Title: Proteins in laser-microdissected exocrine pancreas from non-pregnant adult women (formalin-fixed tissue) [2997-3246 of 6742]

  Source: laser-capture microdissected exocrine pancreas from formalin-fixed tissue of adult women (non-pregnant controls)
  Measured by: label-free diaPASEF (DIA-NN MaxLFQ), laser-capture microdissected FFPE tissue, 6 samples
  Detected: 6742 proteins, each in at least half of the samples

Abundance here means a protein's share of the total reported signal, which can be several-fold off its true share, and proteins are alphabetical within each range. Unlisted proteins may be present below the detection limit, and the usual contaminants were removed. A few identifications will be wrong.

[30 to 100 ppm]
gene name	protein name
ABCB10	ATP-binding cassette sub-family B member 10, mitochondrial
ABCF2	ATP-binding cassette sub-family F member 2
ABRAXAS2	BRISC complex subunit Abraxas 2
ADHFE1	Hydroxyacid-oxoacid transhydrogenase, mitochondrial
ADPGK	ADP-dependent glucokinase
ADRM1	Proteasomal ubiquitin receptor ADRM1
AGFG2	Arf-GAP domain and FG repeat-containing protein 2
AGO2	Protein argonaute-2
AKAP13	A-kinase anchor protein 13
AKAP17A	A-kinase anchor protein 17A
ALG10B	Dol-P-Glc:Glc(2)Man(9)GlcNAc(2)-PP-Dol alpha-1,2-glucosyltransferase
ALG14	UDP-N-acetylglucosamine transferase subunit ALG14
ALPL	Alkaline phosphatase, tissue-nonspecific isozyme
ANKHD1	Ankyrin repeat and KH domain-containing protein 1
ANKRD22	Ankyrin repeat domain-containing protein 22
APPL2	DCC-interacting protein 13-beta
ARG1	Arginase-1
ARHGEF2	Rho guanine nucleotide exchange factor 2
ARL6IP4	ADP-ribosylation factor-like protein 6-interacting protein 4
ASCC3	Activating signal cointegrator 1 complex subunit 3
ASH2L	Set1/Ash2 histone methyltransferase complex subunit ASH2
ASPN	Asporin
ATP8B1	Phospholipid-transporting ATPase IC
ATXN10	Ataxin-10
AUP1	Lipid droplet-regulating VLDL assembly factor AUP1
BLTP2	Bridge-like lipid transfer protein family member 2
BPI	Bactericidal permeability-increasing protein
BPNT2	Golgi-resident adenosine 3',5'-bisphosphate 3'-phosphatase
C5	Complement C5
C8orf82	UPF0598 protein C8orf82
CAB39L	Calcium-binding protein 39-like
CCDC43	Coiled-coil domain-containing protein 43
CD163	Scavenger receptor cysteine-rich type 1 protein M130
CDC42BPB	Serine/threonine-protein kinase MRCK beta
CDS2	Phosphatidate cytidylyltransferase 2
CERT1	Ceramide transfer protein
CFDP1	Craniofacial development protein 1
CHGA	Chromogranin-A
CHKB	Choline/ethanolamine kinase
CHORDC1	Cysteine and histidine-rich domain-containing protein 1
CMTR1	Cap-specific mRNA (nucleoside-2'-O-)-methyltransferase 1
COL5A1	Collagen alpha-1(V) chain
COL6A6	Collagen alpha-6(VI) chain
COMMD10	COMM domain-containing protein 10
COQ6	Ubiquinone biosynthesis monooxygenase COQ6, mitochondrial
COQ7	NADPH-dependent 3-demethoxyubiquinone 3-hydroxylase, mitochondrial
COX7A2L	Cytochrome c oxidase subunit 7A2-like, mitochondrial
CP	Ceruloplasmin
CPPED1	Serine/threonine-protein phosphatase CPPED1
CPSF2	Cleavage and polyadenylation specificity factor subunit 2
CREB1	Cyclic AMP-responsive element-binding protein 1
CROCC	Rootletin
CSNK1D	Casein kinase I isoform delta
CTPS1	CTP synthase 1
CUL2	Cullin-2
CYP3A5	Cytochrome P450 3A5
DCAF11	DDB1- and CUL4-associated factor 11
DENND4C	DENN domain-containing protein 4C
DFFA	DNA fragmentation factor subunit alpha
DHX36	ATP-dependent DNA/RNA helicase DHX36
DMAC2L	ATP synthase subunit s, mitochondrial
DNAJB4	DnaJ homolog subfamily B member 4
DNAJC21	DnaJ homolog subfamily C member 21
DOLPP1	Dolichyldiphosphatase 1
EBNA1BP2	Probable rRNA-processing protein EBP2
EFL1	Elongation factor-like GTPase 1
EGFR	Epidermal growth factor receptor
EIF2AK2	Interferon-induced, double-stranded RNA-activated protein kinase
ELMO3	Engulfment and cell motility protein 3
ENO2	Gamma-enolase
EPN1	Epsin-1
ERCC5	DNA excision repair protein ERCC-5
ERGIC2	Endoplasmic reticulum-Golgi intermediate compartment protein 2
ERGIC3	Endoplasmic reticulum-Golgi intermediate compartment protein 3
EXOSC6	Exosome complex component MTR3
EXOSC9	Exosome complex component RRP45
FAM107B	Protein FAM107B
FAM136A	Protein FAM136A
FBLN5	Fibulin-5
FERMT3	Fermitin family homolog 3
FKBP8	Peptidyl-prolyl cis-trans isomerase FKBP8
FNDC3A	Fibronectin type-III domain-containing protein 3A
GALC	Galactocerebrosidase
GATD1	Glutamine amidotransferase-like class 1 domain-containing protein 1
GGH	Gamma-glutamyl hydrolase
GIT2	ARF GTPase-activating protein GIT2
GMFG	Glia maturation factor gamma
GNG2	Guanine nucleotide-binding protein G(I)/G(S)/G(O) subunit gamma-2
GPALPP1	GPALPP motifs-containing protein 1
GSK3A	Glycogen synthase kinase-3 alpha
GSK3B	Glycogen synthase kinase-3 beta
GTF2F2	General transcription factor IIF subunit 2
GUSB	Beta-glucuronidase
GYS1	Glycogen [starch] synthase, muscle
HACD2	Very-long-chain (3R)-3-hydroxyacyl-CoA dehydratase 2
HDGFL3	Hepatoma-derived growth factor-related protein 3
HMGN4	High mobility group nucleosome-binding domain-containing protein 4
HSPA12B	Heat shock 70 kDa protein 12B
HSPA14	Heat shock 70 kDa protein 14
IGF2R	Cation-independent mannose-6-phosphate receptor
INTS3	Integrator complex subunit 3
IRAK4	Interleukin-1 receptor-associated kinase 4
ITIH4	Inter-alpha-trypsin inhibitor heavy chain H4
ITPA	Inosine triphosphate pyrophosphatase
IWS1	Protein IWS1 homolog
KANK2	KN motif and ankyrin repeat domain-containing protein 2
KDELR1	ER lumen protein-retaining receptor 1
KPNA3	Importin subunit alpha-4
LARS2	Leucine--tRNA ligase, mitochondrial
LENG9	Leukocyte receptor cluster member 9
LGALS9	Galectin-9
LRRFIP1	Leucine-rich repeat flightless-interacting protein 1
LSM7	U6 snRNA-associated Sm-like protein LSm7
MBLAC2	Acyl-coenzyme A thioesterase MBLAC2
MCU	Calcium uniporter protein, mitochondrial
METTL26	Methyltransferase-like 26
MFF	Mitochondrial fission factor
MRM3	rRNA methyltransferase 3, mitochondrial
MRPL12	Large ribosomal subunit protein bL12m
MRPL22	Large ribosomal subunit protein uL22m
MRPL4	Large ribosomal subunit protein uL4m
MRPL50	Large ribosomal subunit protein mL50
MRPL9	Large ribosomal subunit protein bL9m
MRPS18B	Small ribosomal subunit protein mS40
MTMR12	Myotubularin-related protein 12
MTOR	Serine/threonine-protein kinase mTOR
MTR	Methionine synthase
MYO5B	Unconventional myosin-Vb
MYOF	Myoferlin
NBN	Nibrin
NCBP1	Nuclear cap-binding protein subunit 1
NDUFAF3	NADH dehydrogenase [ubiquinone] 1 alpha subcomplex assembly factor 3
NELFCD	Negative elongation factor C/D
NES	Nestin
NMNAT3	Nicotinamide/nicotinic acid mononucleotide adenylyltransferase 3
NPEPL1	Probable aminopeptidase NPEPL1
NRDC	Nardilysin
NSUN7	Putative methyltransferase NSUN7
NT5C3A	Cytosolic 5'-nucleotidase 3A
NUB1	NEDD8 ultimate buster 1
NUP35	Nucleoporin NUP35
NUP54	Nucleoporin p54
NXF1	Nuclear RNA export factor 1
OARD1	ADP-ribose glycohydrolase OARD1
ORMDL3/ORMDL1	ORM1-like protein 3
PAK1	Serine/threonine-protein kinase PAK 1
PAK4	Serine/threonine-protein kinase PAK 4
PARP4	Protein mono-ADP-ribosyltransferase PARP4
PARVB	Beta-parvin
PBXIP1	Pre-B-cell leukemia transcription factor-interacting protein 1
PCDH1	Protocadherin-1
PDK2	[Pyruvate dehydrogenase (acetyl-transferring)] kinase isozyme 2, mitochondrial
PDK4	[Pyruvate dehydrogenase (acetyl-transferring)] kinase isozyme 4, mitochondrial
PDS5A	Sister chromatid cohesion protein PDS5 homolog A
PFKFB2	6-phosphofructo-2-kinase/fructose-2,6-bisphosphatase 2
PFKP	ATP-dependent 6-phosphofructokinase, platelet type
PICK1	PRKCA-binding protein
PIH1D1	PIH1 domain-containing protein 1
PIN4	Peptidyl-prolyl cis-trans isomerase NIMA-interacting 4
PLBD1	Phospholipase B-like 1
PLCD1	1-phosphatidylinositol 4,5-bisphosphate phosphodiesterase delta-1
PLOD3	Multifunctional procollagen lysine hydroxylase and glycosyltransferase LH3
PLRG1	Pleiotropic regulator 1
PLSCR3	Phospholipid scramblase 3
PM20D1	N-fatty-acyl-amino acid synthase/hydrolase PM20D1
POLR2C	DNA-directed RNA polymerase II subunit RPB3
PPM1B	Protein phosphatase 1B
PPOX	Protoporphyrinogen oxidase
PPP2R5D	Serine/threonine-protein phosphatase 2A 56 kDa regulatory subunit delta isoform
PPP4R1	Serine/threonine-protein phosphatase 4 regulatory subunit 1
PRKCD	Protein kinase C delta type
PRP4K	Serine/threonine-protein kinase PRP4 homolog
PRPF3	U4/U6 small nuclear ribonucleoprotein Prp3
PRPH	Peripherin
PRRC2A	Protein PRRC2A
PRRC2C	Protein PRRC2C
PTGIS	Prostacyclin synthase
PTMA	Prothymosin alpha
PTP4A2	Protein tyrosine phosphatase type IVA 2
PTPN1	Tyrosine-protein phosphatase non-receptor type 1
PTPRF	Receptor-type tyrosine-protein phosphatase F
PTX3	Pentraxin-related protein PTX3
PUM1	Pumilio homolog 1
PWP2	Periodic tryptophan protein 2 homolog
PYCARD	Apoptosis-associated speck-like protein containing a CARD
QNG1	Queuosine 5'-phosphate N-glycosylase/hydrolase
RAB8B	Ras-related protein Rab-8B
RAE1	mRNA export factor RAE1
RAP2B	Ras-related protein Rap-2b
RIGI	Antiviral innate immune response receptor RIG-I
RNF20	E3 ubiquitin-protein ligase BRE1A
RP2	Protein XRP2
RRP9	U3 small nucleolar RNA-interacting protein 2
SARM1	NAD(+) hydrolase SARM1
SCAF8	SR-related and CTD-associated factor 8
SCOC	Short coiled-coil protein
SF3B4	Splicing factor 3B subunit 4
SGTA	Small glutamine-rich tetratricopeptide repeat-containing protein alpha
SHFL	Shiftless antiviral inhibitor of ribosomal frameshifting protein
SIN3A	Paired amphipathic helix protein Sin3a
SIRT3	NAD-dependent protein deacetylase sirtuin-3, mitochondrial
SLC25A15	Mitochondrial ornithine transporter 1
SMARCE1	SWI/SNF-related matrix-associated actin-dependent regulator of chromatin subfamily E member 1
SMPD4	Sphingomyelin phosphodiesterase 4
SNAP23	Synaptosomal-associated protein 23
SPATA20	Spermatogenesis-associated protein 20
SPNS1	Protein spinster homolog 1
SPTLC1	Serine palmitoyltransferase 1
STAM2	Signal transducing adapter molecule 2
SUN1	SUN domain-containing protein 1
SURF6	Surfeit locus protein 6
TAP2	Antigen peptide transporter 2
TARS2	Threonine--tRNA ligase, mitochondrial
TCEAL4	Transcription elongation factor A protein-like 4
THNSL1	Threonine synthase-like 1
THOP1	Thimet oligopeptidase
TIMM44	Mitochondrial import inner membrane translocase subunit TIM44
TIMP1	Metalloproteinase inhibitor 1
TIPRL	TIP41-like protein
TLR3	Toll-like receptor 3
TMEM11	Transmembrane protein 11, mitochondrial
TMEM163	Transmembrane protein 163
TMEM201	Transmembrane protein 201
TMLHE	Trimethyllysine dioxygenase, mitochondrial
TNS2	Tensin-2
TRIP6	Thyroid receptor-interacting protein 6
TRIR	Telomerase RNA component interacting RNase
TSFM	Elongation factor Ts, mitochondrial
TSPAN8	Tetraspanin-8
TUBGCP3	Gamma-tubulin complex component 3
UBE2O	(E3-independent) E2 ubiquitin-conjugating enzyme
UBE2Z	Ubiquitin-conjugating enzyme E2 Z
UBR1	E3 ubiquitin-protein ligase UBR1
USP12	Ubiquitin carboxyl-terminal hydrolase 12
VKORC1L1	Vitamin K epoxide reductase complex subunit 1-like protein 1
VPS11	Vacuolar protein sorting-associated protein 11 homolog
VPS16	Vacuolar protein sorting-associated protein 16 homolog
VPS33B	Vacuolar protein sorting-associated protein 33B
VPS35L	VPS35 endosomal protein-sorting factor-like
VPS37C	Vacuolar protein sorting-associated protein 37C
VPS51	Vacuolar protein sorting-associated protein 51 homolog
WDR11	WD repeat-containing protein 11
WDR55	WD repeat-containing protein 55
WFS1	Wolframin
WNK1	Serine/threonine-protein kinase WNK1
XPC	DNA repair protein complementing XP-C cells
YIPF3	Protein YIPF3
YIPF5	Protein YIPF5
ZNF598	E3 ubiquitin-protein ligase ZNF598
ZW10	Centromere/kinetochore protein zw10 homolog